**Probable ATP-dependent RNA helicase DDX52 (DDX52) in Homo sapiens [Q9Y2R4] (entries 1 to 209 of 628)**

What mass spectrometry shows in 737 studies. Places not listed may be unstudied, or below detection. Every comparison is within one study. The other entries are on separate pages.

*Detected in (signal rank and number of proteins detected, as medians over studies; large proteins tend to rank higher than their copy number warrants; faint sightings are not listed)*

CHP-212 cells — #430 of 1900 (1 study)
KCNR cells — #910 of 8700 (1 study)
PSN1 cells — #1000 of 8900 (1 study)
OV231 cells — #960 of 7200 (1 study)
OE33 cells — #780 of 4600 (2 studies, 700 to 860)
CHME3 cells — #760 of 3800 (1 study)
RC-K8 cells — #1100 of 7800 (1 study)
metastatic pancreatic ductal adenocarcinoma tumor — #1100 of 7000 (1 study)
cultured breast cell line — #1100 of 6900 (1 study)
MDA-MB-231-LM2 cells — #1000 of 5600 (1 study)
Huh7 cells (Homo sapiens with MERS coronavirus) — #1100 of 6900 (1 study)
MAST109 cells — #1300 of 8700 (1 study)
DAOY cells — #1200 of 7000 (1 study)
1321N1 cells — #1500 of 11000 (1 study)
embryonic stem cells — #1300 of 7100 (6 studies, 940 to 2600)
NALM-6 cells — #1400 of 8100 (1 study)
SEM cells — #1400 of 8100 (1 study)
KYSE-270 cells — #1400 of 8300 (1 study)
A549 cells (Homo sapiens with Human adenovirus C serotype 5) — #1200 of 5600 (1 study)
RMG-1 cells — #800 of 2500 (1 study)
293T cells (Homo sapiens with Severe acute respiratory syndrome coronavirus 2) — #1400 of 7600 (1 study)
PEO1 cells — #1300 of 6300 (1 study)
SW480 and SW620 cells — #990 of 3700 (1 study)
LGG275 astrocytoma cells — #1300 of 5300 (1 study)
BE(2)-C cells — #1500 of 7400 (1 study)
H1944 cells — #930 of 2700 (1 study)
HLE-B3 cells — #1200 of 4600 (1 study)
HEK293T cells (Homo sapiens with Severe acute respiratory syndrome coronavirus 2) — #1300 of 5200 (1 study)
SU.86.86 cells — #1600 of 7900 (1 study)
RH36 cells — #1200 of 4300 (1 study)
OV81.2 cells — #1600 of 7200 (1 study)
hESC-derived organoids — #1600 of 7200 (1 study)
Flp-In T-REx 293 cells — #1700 of 8300 (1 study)
iPSC-derived neurons — #1700 of 8100 (3 studies, 1400 to 4300)
cancer cell lines — #1600 of 6900 (2 studies)
low-grade serous ovarian cancer cells — #1100 of 3400 (1 study)
iPS cells — #1100 of 3400 (5 studies, 920 to 2300)
RD cells — #1800 of 7700 (2 studies, 1300 to 2300)
TIG-3 cells — #1700 of 6700 (1 study)
D283 Med cells — #2000 of 9600 (1 study)
293T cells — #1600 of 5400 (2 studies, 1400 to 1800)
ovarian clear cell carcinoma cells — #1700 of 6100 (1 study)
induced pluripotent stem cells — #1800 of 7300 (17 studies, middle half 1400 to 2100)
HCT116 cells — #1600 of 5700 (29 studies, middle half 1300 to 2000)
KM12L4a cells — #1600 of 5600 (1 study)
VL-17A cells — #1700 of 6100 (1 study)
trophectoderm-like cells — #2000 of 8600 (1 study)
HMC3 cells — #1900 of 8100 (2 studies, 1900 to 2000)
Huh7 cells (Homo sapiens with SARS coronavirus) — #1700 of 6500 (1 study)
HBLAK cells — #1100 of 2400 (1 study)
Kasumi-1 cells — #1600 of 5200 (2 studies, 1400 to 1800)
iPSC-derived cardiac cells — #1800 of 6800 (1 study)
RKO cells — #1800 of 5900 (7 studies, 1100 to 2700)
iPSC-derived cardiomyocytes — #2100 of 8600 (2 studies, 1900 to 2300)
1BR3-hTERT cells — #2000 of 7400 (1 study)
SW480 cells — #1900 of 6700 (8 studies, middle half 1700 to 2200)
T-REx-293 cells — #2000 of 7100 (2 studies, 1600 to 2300)
NCI-H23 cells — #1700 of 5400 (2 studies, 1200 to 2200)
HL-60 cells — #1800 of 5500 (4 studies, 1500 to 2200)
LS180 cells — #2500 of 11000 (1 study)
Huh7 cells (Homo sapiens with Severe acute respiratory syndrome coronavirus 2) — #1800 of 5900 (2 studies, 1700 to 2000)
MO3.13 cells — #870 of 1300 (1 study)
pancreatic cancer cells — #1900 of 6300 (3 studies, 1400 to 2300)
PLB-985 cells — #1800 of 5900 (1 study)
MEG-01 cells — #2100 of 7300 (2 studies, 2000 to 2100)
colon cancer cells — #1900 of 6100 (1 study)
HT-1080 cells — #2200 of 8200 (3 studies, 1900 to 2300)
BT-474 cells — #1900 of 6100 (3 studies, 570 to 3400)
SW620 cells — #2000 of 6800 (3 studies, 390 to 2300)
HMy2.C1R cells — #2200 of 7700 (1 study)
MD55A3 cells — #2200 of 7700 (1 study)
JeKo-1 cells — #1800 of 5500 (1 study)
HEL92.1.7 cells — #1900 of 5800 (1 study)
CHLA-266 cells — #1300 of 2700 (1 study)
Mast97 cells — #2300 of 8700 (1 study)
OVCAR-3 cells — #2300 of 8700 (2 studies, 1600 to 3000)
NCI-H2030 cells — #1900 of 5600 (2 studies, 1600 to 2200)
NCI-H929 cells — #2300 of 8500 (1 study)
SK-N-BE(2) cells — #1900 of 5600 (1 study)
A549 cells (Homo sapiens with Simian adenovirus Y25 with Severe acute respiratory syndrome coronavirus 2) — #2000 of 6400 (1 study)
HEK293 cells — #2000 of 6400 (41 studies, middle half 1700 to 2500)
Calu-3 cells — #2200 of 7400 (2 studies, 1300 to 3100)
prostate cancer cells — #2300 of 8400 (2 studies, 2200 to 2500)
SK-MEL-147 cells — #2300 of 8000 (1 study)
SH-SY5Y cells — #2200 of 7500 (11 studies, middle half 1900 to 2900)
intrahepatic cholangiocarcinoma cell lines — #1300 of 2700 (1 study)
BLM cells — #2300 of 7700 (1 study)
H460 cells — #1800 of 4800 (2 studies, 1700 to 1900)
GP2d cells — #2100 of 6200 (1 study)
Caco-2 cells (Homo sapiens with Severe acute respiratory syndrome coronavirus 2) — #1900 of 5100 (4 studies, 1800 to 3600)
Caco-2 cells — #2000 of 5700 (4 studies, 1000 to 2700)
SF188 cells — #1400 of 2800 (1 study)
SW1463 cells — #2400 of 8600 (1 study)
Huh1 cells — #2000 of 5900 (2 studies)
CD4+ T cells — #2300 of 7700 (2 studies, 560 to 4100)
OCI cells — #1400 of 2900 (1 study)
MIA PaCa-2 cells — #2100 of 6100 (9 studies, middle half 1900 to 2700)
VCaP cells — #2100 of 6300 (2 studies, 1900 to 2300)
skin tumor — #2100 of 6500 (1 study)
A431 cells — #2400 of 8000 (2 studies, 2100 to 2600)
giant cell tumor of bone cells — #2200 of 7000 (1 study)
prostate tumor orthograft (Homo sapiens with Mus musculus) — #1500 of 3100 (1 study)
HEK293T cells — #2000 of 5800 (33 studies, middle half 1500 to 2600)
SIG-M5 cells — #2100 of 5800 (1 study)
A549-ACE2 cells — #2000 of 5700 (3 studies, 1600 to 2900)
HCCLM3 cells — #2100 of 5800 (1 study)
urothelial tumoroids — #1700 of 3800 (1 study)
LUHMES cells — #1900 of 4700 (2 studies, 1800 to 1900)
A549 cells — #2200 of 6400 (23 studies, middle half 1800 to 3000)
pluripotent stem cells — #2000 of 5600 (1 study)
Patu-T cells — #1400 of 2800 (1 study)
A549 cells (Homo sapiens with Influenza A virus) — #2500 of 8600 (3 studies, 1400 to 5600)
MCF7-TR cells — #1500 of 3100 (1 study)
SK-MEL-2 cells — #2200 of 6600 (1 study)
JJN-3 cells — #2500 of 8400 (1 study)
HAP1 cells — #2300 of 7100 (10 studies, middle half 1800 to 2600)
pancreas — #2200 of 6300 (2 studies, 130 to 4200)
A549-ACE2 cells (Homo sapiens with Severe acute respiratory syndrome coronavirus 2) — #2100 of 5700 (3 studies, 1500 to 2600)
HSC-6 cells — #1600 of 3200 (1 study)
NBL-S cells — #1700 of 3900 (1 study)
SK-N-BE(2) cells (Homo sapiens with Human alphaherpesvirus 3) — #2100 of 5600 (1 study)
QBI-293 cells — #2300 of 7000 (1 study)
MCF10A cells — #2400 of 7200 (5 studies, 760 to 3000)
neural stem cells — #2500 of 8400 (2 studies, 2300 to 2800)
C1R cells — #1300 of 2200 (1 study)
K562 cells — #2200 of 6200 (19 studies, middle half 1600 to 2900)
U2OS cells — #2200 of 5900 (14 studies, middle half 1800 to 2600)
SK-MEL-28 cells — #2400 of 7000 (2 studies, 1900 to 2800)
cervical squamous cell carcinoma cells — #2200 of 6300 (1 study)
ME-1 cells — #2100 of 5800 (1 study)
SK-BR-3 cells — #2100 of 5700 (2 studies, 1100 to 3200)
22Rv1 cells — #2100 of 5600 (6 studies, 1800 to 2900)
Huh7 cells — #2400 of 7300 (10 studies, middle half 1700 to 3000)
KM12 cells — #2100 of 5500 (2 studies, 1700 to 2500)
SKOV3-IP1 cells — #2300 of 6300 (1 study)
HepG2 cells — #2400 of 7000 (16 studies, middle half 2000 to 2600)
cultured cancer cells — #2600 of 8300 (1 study)
T2 cells — #2000 of 4700 (1 study)
SCaBER cells — #2100 of 5400 (1 study)
NCI-H1975 cells — #2600 of 7900 (1 study)
DLD-1 cells — #2200 of 5600 (6 studies, 1900 to 2600)
SNU-C5 cells (Homo sapiens with Escherichia coli) — #2800 of 9100 (1 study)
fibroblasts (Homo sapiens with human cytomegalovirus) — #2400 of 6600 (1 study)
DU145 cells — #2300 of 6200 (2 studies, 1200 to 3400)
iPSC-derived cardioids — #2000 of 4600 (1 study)
THP-1 cells — #2200 of 5500 (14 studies, middle half 1900 to 2300)
SUM159PT cells — #2200 of 5600 (5 studies, 980 to 3300)
N/TERT-1 keratinocytes — #2400 of 6900 (1 study)
HT-29 cells — #2500 of 7100 (6 studies, 870 to 2800)
MOLM-13 cells — #2300 of 5800 (3 studies, 2200 to 2400)
osteosarcoma cells — #2500 of 7100 (1 study)
SNU-423 cells — #2400 of 6600 (1 study)
glioblastoma cells — #2500 of 7200 (3 studies, 2200 to 7100)
KG-1 cells — #2300 of 6000 (1 study)
GAMG cells — #2500 of 7000 (2 studies, 1400 to 3500)
U937 cells — #2300 of 5800 (5 studies, 1500 to 3900)
HepAD38 cells — #2000 of 4400 (1 study)
blastocyst — #2300 of 5800 (1 study)
NCI-H1568 cells — #2500 of 7200 (1 study)
143B cells — #2000 of 4500 (1 study)
mesenchymal stem cells — #2500 of 6900 (2 studies, 1600 to 3400)
SET-2 cells — #2300 of 5900 (1 study)
Jurkat cells — #2400 of 6300 (16 studies, middle half 2000 to 2800)
IMR-32 cells — #1700 of 3200 (1 study)
LNCaP cells — #2400 of 6300 (5 studies, 1600 to 3000)
K029A cells — #2500 of 6600 (1 study)
HFFF-TERT fibroblasts (Homo sapiens with human cytomegalovirus) — #2300 of 5800 (1 study)
embryoid bodies — #2600 of 7200 (1 study)
urothelial tumor cells — #1900 of 3700 (1 study)
T-ALL cells — #2700 of 7500 (1 study)
Flp-In 293 cells — #2700 of 7700 (1 study)
T cells — #1900 of 3900 (2 studies, 1800 to 2100)
stem cell-derived cerebral organoids — #2300 of 5600 (1 study)
iPSC-derived cardiomyocyte differentiation culture — #2100 of 4400 (1 study)
WM239A cells — #2700 of 7200 (1 study)
gastric cancer cell lines — #2700 of 7500 (1 study)
KM12C cells — #2600 of 6800 (1 study)
CuFi-5 cells — #1900 of 3700 (1 study)
SK-N-BE(2)-C cells — #2200 of 4700 (1 study)
KG-1a cells — #2500 of 6000 (1 study)
CD34+ hematopoietic stem/progenitor cells — #2700 of 7000 (1 study)
THP-1 macrophages (Homo sapiens with Vaccinia virus) — #2700 of 7200 (1 study)
Hep3B2.1-7 cells — #2600 of 6600 (1 study)
HCT-15 cells — #2300 of 5400 (1 study)
neuroblastoma cells — #2000 of 3800 (1 study)
UT-7 cells — #2400 of 5900 (1 study)
UM-UC-3 cells — #2300 of 5200 (1 study)
SNU-C5 cells — #2900 of 8000 (1 study)
MDA-MB-468 cells — #2500 of 6200 (4 studies, 1100 to 3100)
RS4;11 cells — #2400 of 5800 (1 study)
OCI-AML5 cells — #2500 of 5900 (1 study)
A1847 cells — #2100 of 4400 (1 study)
Merkel cell carcinoma xenograft tumor (Homo sapiens with Mus musculus) — #3300 of 11000 (1 study)
MCF7 cells — #2600 of 6500 (16 studies, middle half 2300 to 3200)
AMO-1 cells — #2000 of 3900 (2 studies, 1700 to 2400)
neural progenitor cells — #2800 of 7500 (2 studies, 2100 to 3400)
Ramos cells — #2400 of 5500 (4 studies, 1400 to 3100)
IMR-90 cells — #2800 of 7500 (1 study)
colorectal cancer organoids — #2600 of 6300 (2 studies, 2100 to 3100)
P12-ICHIKAWA cells — #1900 of 3300 (1 study)
JHOC-5 cells — #2700 of 6900 (2 studies, 2000 to 3300)
MV4-11 cells — #2700 of 6700 (5 studies, 2300 to 4800)
NB4 cells — #2300 of 4900 (2 studies, 2100 to 2500)
liver — #2600 of 6300 (2 studies, 280 to 4900)
OCI-Ly1 cells — #2900 of 7900 (1 study)
induced neurons — #2700 of 7000 (2 studies, 2500 to 3000)
EOL-1 cells — #2500 of 5900 (1 study)
ChiPS4 cells — #2000 of 3900 (1 study)
SD-1 cells — #2500 of 5700 (1 study)